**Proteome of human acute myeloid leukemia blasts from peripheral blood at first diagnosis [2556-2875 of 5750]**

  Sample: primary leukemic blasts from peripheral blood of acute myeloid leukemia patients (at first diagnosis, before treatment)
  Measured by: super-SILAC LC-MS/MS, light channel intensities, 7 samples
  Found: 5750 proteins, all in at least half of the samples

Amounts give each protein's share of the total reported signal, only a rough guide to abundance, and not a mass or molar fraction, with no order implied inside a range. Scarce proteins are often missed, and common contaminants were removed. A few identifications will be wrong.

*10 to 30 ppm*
{"gene": "AAK1", "name": "AP2-associated protein kinase 1"}
{"gene": "ABCF2", "name": "ATP-binding cassette sub-family F member 2"}
{"gene": "ACACA", "name": "Acetyl-CoA carboxylase 1"}
{"gene": "ACAD8", "name": "Isobutyryl-CoA dehydrogenase, mitochondrial"}
{"gene": "ACOT8", "name": "Acyl-coenzyme A thioesterase 8"}
{"gene": "ACSL5", "name": "Long-chain-fatty-acid--CoA ligase 5"}
{"gene": "AGFG1", "name": "Arf-GAP domain and FG repeat-containing protein 1"}
{"gene": "AGL", "name": "Glycogen debranching enzyme"}
{"gene": "AGPAT1", "name": "1-acyl-sn-glycerol-3-phosphate acyltransferase alpha"}
{"gene": "AK1", "name": "Adenylate kinase isoenzyme 1"}
{"gene": "AKAP8", "name": "A-kinase anchor protein 8"}
{"gene": "AKAP8L", "name": "A-kinase anchor protein 8-like"}
{"gene": "AKR1C3", "name": "Aldo-keto reductase family 1 member C3"}
{"gene": "AKT1", "name": "RAC-alpha serine/threonine-protein kinase"}
{"gene": "ALG1", "name": "Chitobiosyldiphosphodolichol beta-mannosyltransferase"}
{"gene": "ALG5", "name": "Dolichyl-phosphate beta-glucosyltransferase"}
{"gene": "AMPD2", "name": "AMP deaminase 2"}
{"gene": "ANKFY1", "name": "Rabankyrin-5"}
{"gene": "ARFGAP2", "name": "ADP-ribosylation factor GTPase-activating protein 2"}
{"gene": "ARHGAP15", "name": "Rho GTPase-activating protein 15"}
{"gene": "ARSB", "name": "Arylsulfatase B"}
{"gene": "ATG7", "name": "Ubiquitin-like modifier-activating enzyme ATG7"}
{"gene": "ATP6V0A1", "name": "V-type proton ATPase 116 kDa subunit a 1"}
{"gene": "ATP6V0A2", "name": "V-type proton ATPase 116 kDa subunit a 2"}
{"gene": "ATP6V1F", "name": "V-type proton ATPase subunit F"}
{"gene": "ATPAF2", "name": "ATP synthase mitochondrial F1 complex assembly factor 2"}
{"gene": "ATR", "name": "Serine/threonine-protein kinase ATR"}
{"gene": "BCS1L", "name": "Mitochondrial chaperone BCS1"}
{"gene": "BLOC1S2", "name": "Biogenesis of lysosome-related organelles complex 1 subunit 2"}
{"gene": "BLVRA", "name": "Biliverdin reductase A"}
{"gene": "CALD1", "name": "Caldesmon"}
{"gene": "CARM1", "name": "Histone-arginine methyltransferase CARM1"}
{"gene": "CARS2", "name": "Probable cysteine--tRNA ligase, mitochondrial"}
{"gene": "CCDC124", "name": "Coiled-coil domain-containing protein 124"}
{"gene": "CCDC6", "name": "Coiled-coil domain-containing protein 6"}
{"gene": "CD59", "name": "CD59 glycoprotein"}
{"gene": "CELF1", "name": "CUGBP Elav-like family member 1"}
{"gene": "CENPF", "name": "Centromere protein F"}
{"gene": "CFAP20", "name": "Cilia- and flagella-associated protein 20"}
{"gene": "CHD1", "name": "Chromodomain-helicase-DNA-binding protein 1"}
{"gene": "CHLSN", "name": "Protein cholesin"}
{"gene": "CHRAC1", "name": "Chromatin accessibility complex protein 1"}
{"gene": "CIAO1", "name": "Probable cytosolic iron-sulfur protein assembly protein CIAO1"}
{"gene": "CLIP2", "name": "CAP-Gly domain-containing linker protein 2"}
{"gene": "CLNS1A", "name": "Methylosome subunit pICln"}
{"gene": "CLPTM1", "name": "Putative lipid scramblase CLPTM1"}
{"gene": "CLPTM1L", "name": "Lipid scramblase CLPTM1L"}
{"gene": "CPNE2", "name": "Copine-2"}
{"gene": "CROCC", "name": "Rootletin"}
{"gene": "CRTAP", "name": "Cartilage-associated protein"}
{"gene": "CUX1", "name": "Homeobox protein cut-like 1"}
{"gene": "CWC27", "name": "Spliceosome-associated protein CWC27 homolog"}
{"gene": "CWF19L1", "name": "CWF19-like protein 1"}
{"gene": "CYB5A", "name": "Cytochrome b5"}
{"gene": "CYP20A1", "name": "Cytochrome P450 20A1"}
{"gene": "CYP51A1", "name": "Lanosterol 14-alpha demethylase"}
{"gene": "DAGLB", "name": "Diacylglycerol lipase-beta"}
{"gene": "DBI", "name": "Acyl-CoA-binding protein"}
{"gene": "DCAF13", "name": "DDB1- and CUL4-associated factor 13"}
{"gene": "DCTPP1", "name": "dCTP pyrophosphatase 1"}
{"gene": "DCUN1D1", "name": "DCN1-like protein 1"}
{"gene": "DDX56", "name": "Probable ATP-dependent RNA helicase DDX56"}
{"gene": "DENND10/DENND10P1", "name": "DENN domain-containing protein 10"}
{"gene": "DGKA", "name": "Diacylglycerol kinase alpha"}
{"gene": "DHCR7", "name": "7-dehydrocholesterol reductase"}
{"gene": "DHRS7B", "name": "Dehydrogenase/reductase SDR family member 7B"}
{"gene": "DHX36", "name": "ATP-dependent DNA/RNA helicase DHX36"}
{"gene": "DOK2", "name": "Docking protein 2"}
{"gene": "DUS3L", "name": "tRNA-dihydrouridine(47) synthase [NAD(P)(+)]-like"}
{"gene": "EHMT2", "name": "Histone-lysine N-methyltransferase EHMT2"}
{"gene": "EIF1B", "name": "Eukaryotic translation initiation factor 1b"}
{"gene": "ELMO2", "name": "Engulfment and cell motility protein 2"}
{"gene": "EMC3", "name": "ER membrane protein complex subunit 3"}
{"gene": "EMC7", "name": "Endoplasmic reticulum membrane protein complex subunit 7"}
{"gene": "EML2", "name": "Echinoderm microtubule-associated protein-like 2"}
{"gene": "ENOPH1", "name": "Enolase-phosphatase E1"}
{"gene": "ENY2", "name": "Transcription and mRNA export factor ENY2"}
{"gene": "EP400", "name": "E1A-binding protein p400"}
{"gene": "EPB41L2", "name": "Band 4.1-like protein 2"}
{"gene": "ERCC3", "name": "General transcription and DNA repair factor IIH helicase/translocase subunit XPB"}
{"gene": "ERG", "name": "Transcriptional regulator ERG"}
{"gene": "ERLEC1", "name": "Endoplasmic reticulum lectin 1"}
{"gene": "FOCAD", "name": "Focadhesin"}
{"gene": "FOXP1", "name": "Forkhead box protein P1"}
{"gene": "FRG1", "name": "Protein FRG1"}
{"gene": "FRYL", "name": "Protein furry homolog-like"}
{"gene": "FYTTD1", "name": "UAP56-interacting factor"}
{"gene": "GALNS", "name": "N-acetylgalactosamine-6-sulfatase"}
{"gene": "GALNT1", "name": "Polypeptide N-acetylgalactosaminyltransferase 1"}
{"gene": "GALNT7", "name": "N-acetylgalactosaminyltransferase 7"}
{"gene": "GEMIN4", "name": "Gem-associated protein 4"}
{"gene": "GLRX", "name": "Glutaredoxin-1"}
{"gene": "GMDS", "name": "GDP-mannose 4,6 dehydratase"}
{"gene": "GMPR2", "name": "GMP reductase 2"}
{"gene": "GON7", "name": "EKC/KEOPS complex subunit GON7"}
{"gene": "GTF2F2", "name": "General transcription factor IIF subunit 2"}
{"gene": "GTF3C3", "name": "General transcription factor 3C polypeptide 3"}
{"gene": "GTF3C5", "name": "General transcription factor 3C polypeptide 5"}
{"gene": "HBM", "name": "Hemoglobin subunit mu"}
{"gene": "HDAC6", "name": "Protein deacetylase HDAC6"}
{"gene": "HEATR5B", "name": "HEAT repeat-containing protein 5B"}
{"gene": "HGS", "name": "Hepatocyte growth factor-regulated tyrosine kinase substrate"}
{"gene": "HIP1", "name": "Huntingtin-interacting protein 1"}
{"gene": "HK2", "name": "Hexokinase-2"}
{"gene": "HLA-C", "name": "HLA class I histocompatibility antigen, C alpha chain"}
{"gene": "HLA-DPA1", "name": "HLA class II histocompatibility antigen, DP alpha 1 chain"}
{"gene": "HMG20A", "name": "High mobility group protein 20A"}
{"gene": "HMGN2", "name": "Non-histone chromosomal protein HMG-17"}
{"gene": "HMGN5", "name": "High mobility group nucleosome-binding domain-containing protein 5"}
{"gene": "HNRNPLL", "name": "Heterogeneous nuclear ribonucleoprotein L-like"}
{"gene": "HSD17B8", "name": "(3R)-3-hydroxyacyl-CoA dehydrogenase"}
{"gene": "ICAM2", "name": "Intercellular adhesion molecule 2"}
{"gene": "IKBKB", "name": "Inhibitor of nuclear factor kappa-B kinase subunit beta"}
{"gene": "IMP3", "name": "U3 small nucleolar ribonucleoprotein protein IMP3"}
{"gene": "IMPDH1", "name": "Inosine-5'-monophosphate dehydrogenase 1"}
{"gene": "INTS10", "name": "Integrator complex subunit 10"}
{"gene": "INTS2", "name": "Integrator complex subunit 2"}
{"gene": "INTS9", "name": "Integrator complex subunit 9"}
{"gene": "JAGN1", "name": "Protein jagunal homolog 1"}
{"gene": "KGD4", "name": "Alpha-ketoglutarate dehydrogenase component 4"}
{"gene": "KLC1", "name": "Kinesin light chain 1"}
{"gene": "KMT2E", "name": "Inactive histone-lysine N-methyltransferase 2E"}
{"gene": "KPNA2", "name": "Importin subunit alpha-1"}
{"gene": "KRI1", "name": "Protein KRI1 homolog"}
{"gene": "KYAT3", "name": "Kynurenine--oxoglutarate transaminase 3"}
{"gene": "LARS2", "name": "Leucine--tRNA ligase, mitochondrial"}
{"gene": "LCLAT1", "name": "Lysocardiolipin acyltransferase 1"}
{"gene": "LDAH", "name": "Lipid droplet-associated hydrolase"}
{"gene": "LEMD2", "name": "LEM domain-containing protein 2"}
{"gene": "LEO1", "name": "RNA polymerase-associated protein LEO1"}
{"gene": "LPXN", "name": "Leupaxin"}
{"gene": "LRCH3", "name": "DISP complex protein LRCH3"}
{"gene": "LRRC40", "name": "Leucine-rich repeat-containing protein 40"}
{"gene": "LSM7", "name": "U6 snRNA-associated Sm-like protein LSm7"}
{"gene": "LZIC", "name": "Protein LZIC"}
{"gene": "MAD1L1", "name": "Mitotic spindle assembly checkpoint protein MAD1"}
{"gene": "MAPKAP1", "name": "Target of rapamycin complex 2 subunit MAPKAP1"}
{"gene": "MAX", "name": "Protein max"}
{"gene": "MBD1", "name": "Methyl-CpG-binding domain protein 1"}
{"gene": "MBLAC2", "name": "Acyl-coenzyme A thioesterase MBLAC2"}
{"gene": "MED17", "name": "Mediator of RNA polymerase II transcription subunit 17"}
{"gene": "MED24", "name": "Mediator of RNA polymerase II transcription subunit 24"}
{"gene": "MFF", "name": "Mitochondrial fission factor"}
{"gene": "MIA3", "name": "Transport and Golgi organization protein 1 homolog"}
{"gene": "MICOS10", "name": "MICOS complex subunit MIC10"}
{"gene": "MLYCD", "name": "Malonyl-CoA decarboxylase, mitochondrial"}
{"gene": "MORF4L1", "name": "Mortality factor 4-like protein 1"}
{"gene": "MPC2", "name": "Mitochondrial pyruvate carrier 2"}
{"gene": "MRI1", "name": "Methylthioribose-1-phosphate isomerase"}
{"gene": "MRM1", "name": "rRNA methyltransferase 1, mitochondrial"}
{"gene": "MRPL10", "name": "Large ribosomal subunit protein uL10m"}
{"gene": "MRPL14", "name": "Large ribosomal subunit protein uL14m"}
{"gene": "MRPL16", "name": "Large ribosomal subunit protein uL16m"}
{"gene": "MRPL2", "name": "Large ribosomal subunit protein uL2m"}
{"gene": "MRPL40", "name": "Large ribosomal subunit protein mL40"}
{"gene": "MRPL47", "name": "Large ribosomal subunit protein uL29m"}
{"gene": "MRPL54", "name": "Large ribosomal subunit protein mL54"}
{"gene": "MRPS18B", "name": "Small ribosomal subunit protein mS40"}
{"gene": "MRPS28", "name": "Small ribosomal subunit protein bS1m"}
{"gene": "MRPS31", "name": "Small ribosomal subunit protein mS31"}
{"gene": "MSH3", "name": "DNA mismatch repair protein Msh3"}
{"gene": "MSI2", "name": "RNA-binding protein Musashi homolog 2"}
{"gene": "MSRA", "name": "Mitochondrial peptide methionine sulfoxide reductase"}
{"gene": "MTCH1", "name": "Mitochondrial carrier homolog 1"}
{"gene": "MYLK", "name": "Myosin light chain kinase, smooth muscle"}
{"gene": "MYO5A", "name": "Unconventional myosin-Va"}
{"gene": "NBEAL2", "name": "Neurobeachin-like protein 2"}
{"gene": "NCAPG2", "name": "Condensin-2 complex subunit G2"}
{"gene": "NCBP3", "name": "Nuclear cap-binding protein subunit 3"}
{"gene": "NDUFAF2", "name": "NADH dehydrogenase [ubiquinone] 1 alpha subcomplex assembly factor 2"}
{"gene": "NDUFB5", "name": "NADH dehydrogenase [ubiquinone] 1 beta subcomplex subunit 5, mitochondrial"}
{"gene": "NENF", "name": "Neudesin"}
{"gene": "NFE2", "name": "Transcription factor NF-E2 45 kDa subunit"}
{"gene": "NFYC", "name": "Nuclear transcription factor Y subunit gamma"}
{"gene": "NIBAN1", "name": "Protein Niban 1"}
{"gene": "NKRF", "name": "NF-kappa-B-repressing factor"}
{"gene": "NMNAT1", "name": "Nicotinamide/nicotinic acid mononucleotide adenylyltransferase 1"}
{"gene": "NMNAT3", "name": "Nicotinamide/nicotinic acid mononucleotide adenylyltransferase 3"}
{"gene": "NOC3L", "name": "Nucleolar complex protein 3 homolog"}
{"gene": "NRAS", "name": "GTPase NRas"}
{"gene": "NSUN5", "name": "28S rRNA (cytosine-C(5))-methyltransferase"}
{"gene": "NT5C", "name": "5'(3')-deoxyribonucleotidase, cytosolic type"}
{"gene": "NTPCR", "name": "Cancer-related nucleoside-triphosphatase"}
{"gene": "OCIAD2", "name": "OCIA domain-containing protein 2"}
{"gene": "OGA", "name": "Protein O-GlcNAcase"}
{"gene": "OGFR", "name": "Opioid growth factor receptor"}
{"gene": "ORMDL1", "name": "ORM1-like protein 1"}
{"gene": "OXSM", "name": "3-oxoacyl-[acyl-carrier-protein] synthase, mitochondrial"}
{"gene": "PAIP1", "name": "Polyadenylate-binding protein-interacting protein 1"}
{"gene": "PARP14", "name": "Protein mono-ADP-ribosyltransferase PARP14"}
{"gene": "PDE12", "name": "2',5'-phosphodiesterase 12"}
{"gene": "PDK1", "name": "[Pyruvate dehydrogenase (acetyl-transferring)] kinase isozyme 1, mitochondrial"}
{"gene": "PDK3", "name": "[Pyruvate dehydrogenase (acetyl-transferring)] kinase isozyme 3, mitochondrial"}
{"gene": "PDXDC1", "name": "Pyridoxal-dependent decarboxylase domain-containing protein 1"}
{"gene": "PDXK", "name": "Pyridoxal kinase"}
{"gene": "PEX14", "name": "Peroxisomal membrane protein PEX14"}
{"gene": "PFDN1", "name": "Prefoldin subunit 1"}
{"gene": "PFDN6", "name": "Prefoldin subunit 6"}
{"gene": "PIK3C3", "name": "Phosphatidylinositol 3-kinase catalytic subunit type 3"}
{"gene": "PIN4", "name": "Peptidyl-prolyl cis-trans isomerase NIMA-interacting 4"}
{"gene": "PKN1", "name": "Serine/threonine-protein kinase N1"}
{"gene": "PLA2G4A", "name": "Cytosolic phospholipase A2"}
{"gene": "PLD1", "name": "Phospholipase D1"}
{"gene": "PM20D2", "name": "Xaa-Arg dipeptidase"}
{"gene": "PMVK", "name": "Phosphomevalonate kinase"}
{"gene": "PNKD", "name": "Probable thioesterase PNKD"}
{"gene": "PNPLA6", "name": "Patatin-like phospholipase domain-containing protein 6"}
{"gene": "POFUT2", "name": "GDP-fucose protein O-fucosyltransferase 2"}
{"gene": "POGLUT3", "name": "Protein O-glucosyltransferase 3"}
{"gene": "POLD2", "name": "DNA polymerase delta subunit 2"}
{"gene": "POLE3", "name": "DNA polymerase epsilon subunit 3"}
{"gene": "POLR2G", "name": "DNA-directed RNA polymerase II subunit RPB7"}
{"gene": "POLR2L", "name": "DNA-directed RNA polymerases I, II, and III subunit RPABC5"}
{"gene": "POU2F1", "name": "POU domain, class 2, transcription factor 1"}
{"gene": "PPCS", "name": "Phosphopantothenate--cysteine ligase"}
{"gene": "PPHLN1", "name": "Periphilin-1"}
{"gene": "PPIG", "name": "Peptidyl-prolyl cis-trans isomerase G"}
{"gene": "PPIL3", "name": "Peptidyl-prolyl cis-trans isomerase-like 3"}
{"gene": "PPIP5K2", "name": "Inositol hexakisphosphate and diphosphoinositol-pentakisphosphate kinase 2"}
{"gene": "PPME1", "name": "Protein phosphatase methylesterase 1"}
{"gene": "PPP2R5A", "name": "Serine/threonine-protein phosphatase 2A 56 kDa regulatory subunit alpha isoform"}
{"gene": "PPP4R2", "name": "Serine/threonine-protein phosphatase 4 regulatory subunit 2"}
{"gene": "PPP6R3", "name": "Serine/threonine-protein phosphatase 6 regulatory subunit 3"}
{"gene": "PRG2", "name": "Bone marrow proteoglycan"}
{"gene": "PRKAA1", "name": "5'-AMP-activated protein kinase catalytic subunit alpha-1"}
{"gene": "PRPF39", "name": "Pre-mRNA-processing factor 39"}
{"gene": "PRPS2", "name": "Ribose-phosphate pyrophosphokinase 2"}
{"gene": "PSAT1", "name": "Phosphoserine aminotransferase"}
{"gene": "PSMD9", "name": "26S proteasome non-ATPase regulatory subunit 9"}
{"gene": "PSPH", "name": "Phosphoserine phosphatase"}
{"gene": "PSTPIP2", "name": "Proline-serine-threonine phosphatase-interacting protein 2"}
{"gene": "PTGR3", "name": "Prostaglandin reductase 3"}
{"gene": "PTPN12", "name": "Tyrosine-protein phosphatase non-receptor type 12"}
{"gene": "PTPN7", "name": "Tyrosine-protein phosphatase non-receptor type 7"}
{"gene": "PUM1", "name": "Pumilio homolog 1"}
{"gene": "PUS7", "name": "Pseudouridylate synthase 7 homolog"}
{"gene": "QRICH1", "name": "Transcriptional regulator QRICH1"}
{"gene": "RAB4B", "name": "Ras-related protein Rab-4B"}
{"gene": "RBM19", "name": "Probable RNA-binding protein 19"}
{"gene": "RBM33", "name": "RNA-binding protein 33"}
{"gene": "RBM34", "name": "RNA-binding protein 34"}
{"gene": "RBM7", "name": "RNA-binding protein 7"}
{"gene": "RBPJ", "name": "Recombining binding protein suppressor of hairless"}
{"gene": "RCC1L", "name": "RCC1-like G exchanging factor-like protein"}
{"gene": "RFLNB", "name": "Refilin-B"}
{"gene": "RIC8A", "name": "Chaperone Ric-8A"}
{"gene": "RIDA", "name": "2-iminobutanoate/2-iminopropanoate deaminase"}
{"gene": "ROCK2", "name": "Rho-associated protein kinase 2"}
{"gene": "RPAP3", "name": "RNA polymerase II-associated protein 3"}
{"gene": "RPE", "name": "Ribulose-phosphate 3-epimerase"}
{"gene": "RPS27L", "name": "Ribosomal protein eS27-like"}
{"gene": "RPS4Y1", "name": "Small ribosomal subunit protein eS4, Y isoform 1"}
{"gene": "RPS6KA5", "name": "Ribosomal protein S6 kinase alpha-5"}
{"gene": "RRP7A", "name": "Ribosomal RNA-processing protein 7 homolog A"}
{"gene": "RSRC2", "name": "Arginine/serine-rich coiled-coil protein 2"}
{"gene": "SBDS", "name": "Ribosome maturation protein SBDS"}
{"gene": "SCFD2", "name": "Sec1 family domain-containing protein 2"}
{"gene": "SCLY", "name": "Selenocysteine lyase"}
{"gene": "SEPTIN5", "name": "Septin-5"}
{"gene": "SIRPA", "name": "Tyrosine-protein phosphatase non-receptor type substrate 1"}
{"gene": "SLC2A1", "name": "Solute carrier family 2, facilitated glucose transporter member 1"}
{"gene": "SLC7A6OS", "name": "Probable RNA polymerase II nuclear localization protein SLC7A6OS"}
{"gene": "SMAD2", "name": "Mothers against decapentaplegic homolog 2"}
{"gene": "SP1", "name": "Transcription factor Sp1"}
{"gene": "SPART", "name": "Spartin"}
{"gene": "SS18", "name": "Protein SSXT"}
{"gene": "STAG1", "name": "Cohesin subunit SA-1"}
{"gene": "STAT5B", "name": "Signal transducer and activator of transcription 5B"}
{"gene": "STX11", "name": "Syntaxin-11"}
{"gene": "STX4", "name": "Syntaxin-4"}
{"gene": "STX5", "name": "Syntaxin-5"}
{"gene": "SWAP70", "name": "Switch-associated protein 70"}
{"gene": "SYF2", "name": "Pre-mRNA-splicing factor SYF2"}
{"gene": "TARS2", "name": "Threonine--tRNA ligase, mitochondrial"}
{"gene": "TBC1D9B", "name": "TBC1 domain family member 9B"}
{"gene": "TEX264", "name": "Testis-expressed protein 264"}
{"gene": "TF", "name": "Serotransferrin"}
{"gene": "TFIP11", "name": "Tuftelin-interacting protein 11"}
{"gene": "TMEM165", "name": "Putative divalent cation/proton antiporter TMEM165"}
{"gene": "TMEM167A", "name": "Protein kish-A"}
{"gene": "TMEM256", "name": "Transmembrane protein 256"}
{"gene": "TMT1B", "name": "Thiol S-methyltransferase TMT1B"}
{"gene": "TMX2", "name": "Thioredoxin-related transmembrane protein 2"}
{"gene": "TNPO2", "name": "Transportin-2"}
{"gene": "TOMM34", "name": "Mitochondrial import receptor subunit TOM34"}
{"gene": "TOMM5", "name": "Mitochondrial import receptor subunit TOM5 homolog"}
{"gene": "TOX4", "name": "TOX high mobility group box family member 4"}
{"gene": "TP53RK", "name": "EKC/KEOPS complex subunit TP53RK"}
{"gene": "TPD52", "name": "Tumor protein D52"}
{"gene": "TPM1", "name": "Tropomyosin alpha-1 chain"}
{"gene": "TRIM22", "name": "E3 ubiquitin-protein ligase TRIM22"}
{"gene": "TTC1", "name": "Tetratricopeptide repeat protein 1"}
{"gene": "TUBGCP2", "name": "Gamma-tubulin complex component 2"}
{"gene": "TYROBP", "name": "TYRO protein tyrosine kinase-binding protein"}
{"gene": "UBA5", "name": "Ubiquitin-like modifier-activating enzyme 5"}
{"gene": "UBE2L6", "name": "Ubiquitin/ISG15-conjugating enzyme E2 L6"}
{"gene": "UBE2V1", "name": "Ubiquitin-conjugating enzyme E2 variant 1"}
{"gene": "UBE4A", "name": "Ubiquitin conjugation factor E4 A"}
{"gene": "UBQLN4", "name": "Ubiquilin-4"}
{"gene": "UBR5", "name": "E3 ubiquitin-protein ligase UBR5"}
{"gene": "UFD1", "name": "Ubiquitin recognition factor in ER-associated degradation protein 1"}
{"gene": "UQCC2", "name": "Ubiquinol-cytochrome c reductase complex assembly factor 2"}
{"gene": "URB2", "name": "Unhealthy ribosome biogenesis protein 2 homolog"}
{"gene": "USP4", "name": "Ubiquitin carboxyl-terminal hydrolase 4"}
{"gene": "UTP3", "name": "Something about silencing protein 10"}
{"gene": "UTP4", "name": "U3 small nucleolar RNA-associated protein 4 homolog"}
{"gene": "UTP6", "name": "U3 small nucleolar RNA-associated protein 6 homolog"}
{"gene": "VAC14", "name": "Protein VAC14 homolog"}
{"gene": "VAPB", "name": "Vesicle-associated membrane protein-associated protein B/C"}
{"gene": "VMA21", "name": "Vacuolar ATPase assembly integral membrane protein VMA21"}
{"gene": "VPS25", "name": "Vacuolar protein-sorting-associated protein 25"}
{"gene": "VSIR", "name": "V-type immunoglobulin domain-containing suppressor of T-cell activation"}
{"gene": "VWA8", "name": "von Willebrand factor A domain-containing protein 8"}
{"gene": "WDFY4", "name": "WD repeat- and FYVE domain-containing protein 4"}
{"gene": "WDR26", "name": "WD repeat-containing protein 26"}
{"gene": "WDR33", "name": "pre-mRNA 3' end processing protein WDR33"}
{"gene": "YME1L1", "name": "ATP-dependent zinc metalloprotease YME1L1"}
{"gene": "YTHDC1", "name": "YTH domain-containing protein 1"}
{"gene": "YTHDF3", "name": "YTH domain-containing family protein 3"}
{"gene": "ZCCHC8", "name": "Zinc finger CCHC domain-containing protein 8"}